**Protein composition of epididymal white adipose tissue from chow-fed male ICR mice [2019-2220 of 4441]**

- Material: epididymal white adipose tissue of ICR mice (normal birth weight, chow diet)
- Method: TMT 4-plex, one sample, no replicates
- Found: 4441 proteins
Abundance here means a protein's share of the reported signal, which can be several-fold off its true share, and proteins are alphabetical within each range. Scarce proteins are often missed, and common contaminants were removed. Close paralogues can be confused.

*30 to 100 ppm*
{"Gene": "Abhd10", "Protein": "Palmitoyl-protein thioesterase ABHD10, mitochondrial"}
{"Gene": "Acot1", "Protein": "Acyl-coenzyme A thioesterase 1"}
{"Gene": "Acot7", "Protein": "Cytosolic acyl coenzyme A thioester hydrolase"}
{"Gene": "Acp5", "Protein": "Tartrate-resistant acid phosphatase type 5"}
{"Gene": "Acp6", "Protein": "Lysophosphatidic acid phosphatase type 6"}
{"Gene": "Acss3", "Protein": "Acyl-CoA synthetase short-chain family member 3, mitochondrial"}
{"Gene": "Actr10", "Protein": "Actin-related protein 10"}
{"Gene": "Ada", "Protein": "Adenosine deaminase"}
{"Gene": "Ado", "Protein": "2-aminoethanethiol dioxygenase"}
{"Gene": "Adprh", "Protein": "ADP-ribosylhydrolase ARH1"}
{"Gene": "Afdn", "Protein": "Afadin"}
{"Gene": "Akt1", "Protein": "RAC-alpha serine/threonine-protein kinase"}
{"Gene": "Aldh1a2", "Protein": "Retinal dehydrogenase 2"}
{"Gene": "Aldh1a3", "Protein": "Retinaldehyde dehydrogenase 3"}
{"Gene": "Aldh3a1", "Protein": "Aldehyde dehydrogenase, dimeric NADP-preferring"}
{"Gene": "Amt", "Protein": "Aminomethyltransferase, mitochondrial"}
{"Gene": "Ap3s1", "Protein": "AP-3 complex subunit sigma-1"}
{"Gene": "Apoc3", "Protein": "Apolipoprotein C-III"}
{"Gene": "Arpc3", "Protein": "Actin-related protein 2/3 complex subunit 3"}
{"Gene": "Arpc5l", "Protein": "Actin-related protein 2/3 complex subunit 5-like protein"}
{"Gene": "Arrb1", "Protein": "Beta-arrestin-1"}
{"Gene": "Atp5pf", "Protein": "ATP synthase peripheral stalk subunit F6, mitochondrial"}
{"Gene": "B4galnt2", "Protein": "Beta-1,4 N-acetylgalactosaminyltransferase 2"}
{"Gene": "Bag5", "Protein": "BAG family molecular chaperone regulator 5"}
{"Gene": "Bola3", "Protein": "BolA-like protein 3"}
{"Gene": "Bub3", "Protein": "Mitotic checkpoint protein BUB3"}
{"Gene": "Camk1", "Protein": "Calcium/calmodulin-dependent protein kinase type 1"}
{"Gene": "Casp1", "Protein": "Caspase-1"}
{"Gene": "Cbr3", "Protein": "Carbonyl reductase [NADPH] 3"}
{"Gene": "Ccdc6", "Protein": "Coiled-coil domain-containing protein 6"}
{"Gene": "Ccdc90b", "Protein": "Coiled-coil domain-containing protein 90B, mitochondrial"}
{"Gene": "Cd81", "Protein": "CD81 antigen"}
{"Gene": "Cds2", "Protein": "Phosphatidate cytidylyltransferase 2"}
{"Gene": "Cenpv", "Protein": "Centromere protein V"}
{"Gene": "Ces2e", "Protein": "Pyrethroid hydrolase Ces2e"}
{"Gene": "Ciao1", "Protein": "Probable cytosolic iron-sulfur protein assembly protein CIAO1"}
{"Gene": "Cirbp", "Protein": "Cold-inducible RNA-binding protein"}
{"Gene": "Cisd2", "Protein": "CDGSH iron-sulfur domain-containing protein 2"}
{"Gene": "Ckap5", "Protein": "Cytoskeleton-associated protein 5"}
{"Gene": "Clpb", "Protein": "Mitochondrial disaggregase"}
{"Gene": "Cnpy3", "Protein": "Protein canopy homolog 3"}
{"Gene": "Cnrip1", "Protein": "CB1 cannabinoid receptor-interacting protein 1"}
{"Gene": "Coq3", "Protein": "Ubiquinone biosynthesis O-methyltransferase, mitochondrial"}
{"Gene": "Cpn1", "Protein": "Carboxypeptidase N catalytic chain"}
{"Gene": "Cpped1", "Protein": "Serine/threonine-protein phosphatase CPPED1"}
{"Gene": "Cpsf6", "Protein": "Cleavage and polyadenylation specificity factor subunit 6"}
{"Gene": "Crip2", "Protein": "Cysteine-rich protein 2"}
{"Gene": "Crot", "Protein": "Peroxisomal carnitine O-octanoyltransferase"}
{"Gene": "Csnk1g2/Csnk1g1", "Protein": "Casein kinase I isoform gamma-2"}
{"Gene": "Csnk2a2", "Protein": "Casein kinase II subunit alpha'"}
{"Gene": "Cstb", "Protein": "Cystatin-B"}
{"Gene": "Ctbs", "Protein": "Di-N-acetylchitobiase"}
{"Gene": "Cwh43", "Protein": "PGAP2-interacting protein"}
{"Gene": "Cyp20a1", "Protein": "Cytochrome P450 20A1"}
{"Gene": "Cyp51a1", "Protein": "Lanosterol 14-alpha demethylase"}
{"Gene": "Dazap1", "Protein": "DAZ-associated protein 1"}
{"Gene": "Dctn5", "Protein": "Dynactin subunit 5"}
{"Gene": "Dctn6", "Protein": "Dynactin subunit 6"}
{"Gene": "Ddhd2", "Protein": "Triacylglycerol hydrolase DDHD2"}
{"Gene": "Ddrgk1", "Protein": "DDRGK domain-containing protein 1"}
{"Gene": "Ddx39a", "Protein": "ATP-dependent RNA helicase DDX39A"}
{"Gene": "Dhfr", "Protein": "Dihydrofolate reductase"}
{"Gene": "Dnajb14", "Protein": "DnaJ homolog subfamily B member 14"}
{"Gene": "Dnajc5", "Protein": "DnaJ homolog subfamily C member 5"}
{"Gene": "Eif1b/Eif1", "Protein": "Eukaryotic translation initiation factor 1b"}
{"Gene": "Eif3k", "Protein": "Eukaryotic translation initiation factor 3 subunit K"}
{"Gene": "Endod1", "Protein": "Endonuclease domain-containing 1 protein"}
{"Gene": "Epn1", "Protein": "Epsin-1"}
{"Gene": "Fdxr", "Protein": "NADPH:adrenodoxin oxidoreductase, mitochondrial"}
{"Gene": "Fhit", "Protein": "Bis(5'-adenosyl)-triphosphatase"}
{"Gene": "Fitm2", "Protein": "Acyl-coenzyme A diphosphatase FITM2"}
{"Gene": "Fkbp10", "Protein": "Peptidyl-prolyl cis-trans isomerase FKBP10"}
{"Gene": "Flii", "Protein": "Protein flightless-1 homolog"}
{"Gene": "Fn3krp", "Protein": "Ketosamine-3-kinase"}
{"Gene": "G3bp1", "Protein": "Ras GTPase-activating protein-binding protein 1"}
{"Gene": "Gclc", "Protein": "Glutamate--cysteine ligase catalytic subunit"}
{"Gene": "Gfer", "Protein": "FAD-linked sulfhydryl oxidase ALR"}
{"Gene": "Gfm2", "Protein": "Ribosome-releasing factor 2, mitochondrial"}
{"Gene": "Gltp", "Protein": "Glycolipid transfer protein"}
{"Gene": "Gopc", "Protein": "Golgi-associated PDZ and coiled-coil motif-containing protein"}
{"Gene": "Gss", "Protein": "Glutathione synthetase"}
{"Gene": "H1-5", "Protein": "Histone H1.5"}
{"Gene": "Hacl1", "Protein": "2-hydroxyacyl-CoA lyase 1"}
{"Gene": "Hmgcs1", "Protein": "Hydroxymethylglutaryl-CoA synthase, cytoplasmic"}
{"Gene": "Hp", "Protein": "Haptoglobin"}
{"Gene": "Hp1bp3", "Protein": "Heterochromatin protein 1-binding protein 3"}
{"Gene": "Hpf1", "Protein": "Histone PARylation factor 1"}
{"Gene": "Ilvbl", "Protein": "2-hydroxyacyl-CoA lyase 2"}
{"Gene": "Inpp1", "Protein": "Inositol polyphosphate 1-phosphatase"}
{"Gene": "Itgb1", "Protein": "Integrin beta-1"}
{"Gene": "Itgb3", "Protein": "Integrin beta-3"}
{"Gene": "Klc4", "Protein": "Kinesin light chain 4"}
{"Gene": "Kyat1", "Protein": "Kynurenine--oxoglutarate transaminase 1"}
{"Gene": "Lancl2", "Protein": "LanC-like protein 2"}
{"Gene": "Lars2", "Protein": "Probable leucine--tRNA ligase, mitochondrial"}
{"Gene": "Lclat1", "Protein": "Lysocardiolipin acyltransferase 1"}
{"Gene": "Lcn2", "Protein": "Neutrophil gelatinase-associated lipocalin"}
{"Gene": "Lnpk", "Protein": "Endoplasmic reticulum junction formation protein lunapark"}
{"Gene": "Lypd4", "Protein": "Ly6/PLAUR domain-containing protein 4"}
{"Gene": "Lypla1", "Protein": "Acyl-protein thioesterase 1"}
{"Gene": "Mapkapk2", "Protein": "MAP kinase-activated protein kinase 2"}
{"Gene": "Matr3", "Protein": "Matrin-3"}
{"Gene": "Mbl2", "Protein": "Mannose-binding protein C"}
{"Gene": "Mcfd2", "Protein": "Multiple coagulation factor deficiency protein 2 homolog"}
{"Gene": "Mettl26", "Protein": "Methyltransferase-like 26"}
{"Gene": "Mien1", "Protein": "Migration and invasion enhancer 1"}
{"Gene": "Mtch1", "Protein": "Mitochondrial carrier homolog 1"}
{"Gene": "Mttp", "Protein": "Microsomal triglyceride transfer protein large subunit"}
{"Gene": "Myh14", "Protein": "Myosin-14"}
{"Gene": "Myo1e", "Protein": "Unconventional myosin-Ie"}
{"Gene": "Nadk2", "Protein": "NAD kinase 2, mitochondrial"}
{"Gene": "Ncf2", "Protein": "Neutrophil cytosol factor 2"}
{"Gene": "Ndufa6", "Protein": "NADH dehydrogenase [ubiquinone] 1 alpha subcomplex subunit 6"}
{"Gene": "Ndufab1", "Protein": "Acyl carrier protein, mitochondrial"}
{"Gene": "Ndufb3", "Protein": "NADH dehydrogenase [ubiquinone] 1 beta subcomplex subunit 3"}
{"Gene": "Nedd4l", "Protein": "E3 ubiquitin-protein ligase NEDD4-like"}
{"Gene": "Nfix", "Protein": "Nuclear factor 1 X-type"}
{"Gene": "Nlrc3", "Protein": "Protein NLRC3"}
{"Gene": "Nnmt", "Protein": "Nicotinamide N-methyltransferase"}
{"Gene": "Npepl1", "Protein": "Probable aminopeptidase NPEPL1"}
{"Gene": "Nudt2", "Protein": "Bis(5'-nucleosyl)-tetraphosphatase [asymmetrical]"}
{"Gene": "Nudt21", "Protein": "Cleavage and polyadenylation specificity factor subunit 5"}
{"Gene": "Nudt7", "Protein": "Peroxisomal coenzyme A diphosphatase NUDT7"}
{"Gene": "Nudt9", "Protein": "ADP-ribose pyrophosphatase, mitochondrial"}
{"Gene": "Nup62", "Protein": "Nuclear pore glycoprotein p62"}
{"Gene": "P01631", "Protein": "Ig kappa chain V-II region 26-10"}
{"Gene": "Pbdc1", "Protein": "Protein PBDC1"}
{"Gene": "Pfn2", "Protein": "Profilin-2"}
{"Gene": "Pi4k2a", "Protein": "Phosphatidylinositol 4-kinase type 2-alpha"}
{"Gene": "Pik3r1", "Protein": "Phosphatidylinositol 3-kinase regulatory subunit alpha"}
{"Gene": "Pip5k1c", "Protein": "Phosphatidylinositol 4-phosphate 5-kinase type-1 gamma"}
{"Gene": "Pir", "Protein": "Pirin"}
{"Gene": "Plekho2", "Protein": "Pleckstrin homology domain-containing family O member 2"}
{"Gene": "Plod3", "Protein": "Multifunctional procollagen lysine hydroxylase and glycosyltransferase LH3"}
{"Gene": "Ppcs", "Protein": "Phosphopantothenate--cysteine ligase"}
{"Gene": "Prpf40a", "Protein": "Pre-mRNA-processing factor 40 homolog A"}
{"Gene": "Prpsap1", "Protein": "Phosphoribosyl pyrophosphate synthase-associated protein 1"}
{"Gene": "Prrc2a", "Protein": "Protein PRRC2A"}
{"Gene": "Ptges2", "Protein": "Prostaglandin E synthase 2"}
{"Gene": "Ptp4a1", "Protein": "Protein tyrosine phosphatase type IVA 1"}
{"Gene": "Ptpn1", "Protein": "Tyrosine-protein phosphatase non-receptor type 1"}
{"Gene": "Pum1", "Protein": "Pumilio homolog 1"}
{"Gene": "Pxn", "Protein": "Paxillin"}
{"Gene": "Pycr3", "Protein": "Pyrroline-5-carboxylate reductase 3"}
{"Gene": "Rab3d", "Protein": "Ras-related protein Rab-3D"}
{"Gene": "Rabgap1", "Protein": "Rab GTPase-activating protein 1"}
{"Gene": "Rae1", "Protein": "mRNA export factor"}
{"Gene": "Ranbp2", "Protein": "E3 SUMO-protein ligase RanBP2"}
{"Gene": "Rasa3", "Protein": "Ras GTPase-activating protein 3"}
{"Gene": "Rbbp9", "Protein": "Serine hydrolase RBBP9"}
{"Gene": "Rbm12", "Protein": "RNA-binding protein 12"}
{"Gene": "Rbm3", "Protein": "RNA-binding protein 3"}
{"Gene": "Relch", "Protein": "RAB11-binding protein RELCH"}
{"Gene": "Rer1", "Protein": "Protein RER1"}
{"Gene": "Rock1", "Protein": "Rho-associated protein kinase 1"}
{"Gene": "Rpl18", "Protein": "Large ribosomal subunit protein eL18"}
{"Gene": "Rpl22", "Protein": "Large ribosomal subunit protein eL22"}
{"Gene": "Rpl37a", "Protein": "Large ribosomal subunit protein eL43"}
{"Gene": "Sardh", "Protein": "Sarcosine dehydrogenase, mitochondrial"}
{"Gene": "Sccpdh", "Protein": "Saccharopine dehydrogenase-like oxidoreductase"}
{"Gene": "Scin", "Protein": "Scinderin"}
{"Gene": "Scrn2", "Protein": "Secernin-2"}
{"Gene": "Sel1l", "Protein": "Protein sel-1 homolog 1"}
{"Gene": "Serpinf2", "Protein": "Alpha-2-antiplasmin"}
{"Gene": "Sf1", "Protein": "Splicing factor 1"}
{"Gene": "Sfxn1", "Protein": "Sideroflexin-1"}
{"Gene": "Sgcb", "Protein": "Beta-sarcoglycan"}
{"Gene": "Slc38a5", "Protein": "Sodium-coupled neutral amino acid transporter 5"}
{"Gene": "Slc39a7", "Protein": "Zinc transporter SLC39A7"}
{"Gene": "Slc7a5", "Protein": "Large neutral amino acids transporter small subunit 1"}
{"Gene": "Slirp", "Protein": "SRA stem-loop-interacting RNA-binding protein, mitochondrial"}
{"Gene": "Slk", "Protein": "STE20-like serine/threonine-protein kinase"}
{"Gene": "Snf8", "Protein": "Vacuolar-sorting protein SNF8"}
{"Gene": "Snrpb/Snrpn", "Protein": "Small nuclear ribonucleoprotein-associated protein B"}
{"Gene": "Sntb2", "Protein": "Beta-2-syntrophin"}
{"Gene": "Snx12", "Protein": "Sorting nexin-12"}
{"Gene": "Snx4", "Protein": "Sorting nexin-4"}
{"Gene": "Spcs1", "Protein": "Signal peptidase complex subunit 1"}
{"Gene": "Spcs3", "Protein": "Signal peptidase complex subunit 3"}
{"Gene": "Spint4", "Protein": "Kunitz-type protease inhibitor 4"}
{"Gene": "Srpra", "Protein": "Signal recognition particle receptor subunit alpha"}
{"Gene": "Srsf10", "Protein": "Serine/arginine-rich splicing factor 10"}
{"Gene": "Ssbp1", "Protein": "Single-stranded DNA-binding protein, mitochondrial"}
{"Gene": "Stk4", "Protein": "Serine/threonine-protein kinase 4"}
{"Gene": "Svil", "Protein": "Supervillin"}
{"Gene": "Synj2bp", "Protein": "Synaptojanin-2-binding protein"}
{"Gene": "Tbc1d17", "Protein": "TBC1 domain family member 17"}
{"Gene": "Tdrd1", "Protein": "Tudor domain-containing protein 1"}
{"Gene": "Thnsl2", "Protein": "Threonine synthase-like 2"}
{"Gene": "Tmed5", "Protein": "Transmembrane emp24 domain-containing protein 5"}
{"Gene": "Tmem120a", "Protein": "Transmembrane protein 120A"}
{"Gene": "Tmem97", "Protein": "Sigma intracellular receptor 2"}
{"Gene": "Tollip", "Protein": "Toll-interacting protein"}
{"Gene": "Trpm5", "Protein": "Transient receptor potential cation channel subfamily M member 5"}
{"Gene": "Tsg101", "Protein": "Tumor susceptibility gene 101 protein"}
{"Gene": "Ttll12", "Protein": "Tubulin--tyrosine ligase-like protein 12"}
{"Gene": "Tubb5", "Protein": "Tubulin beta-5 chain"}
{"Gene": "Uaca", "Protein": "Uveal autoantigen with coiled-coil domains and ankyrin repeats"}
{"Gene": "Ube2i", "Protein": "SUMO-conjugating enzyme UBC9"}
{"Gene": "Vamp8", "Protein": "Vesicle-associated membrane protein 8"}
{"Gene": "Vps45", "Protein": "Vacuolar protein sorting-associated protein 45"}
{"Gene": "Wdr11", "Protein": "WD repeat-containing protein 11"}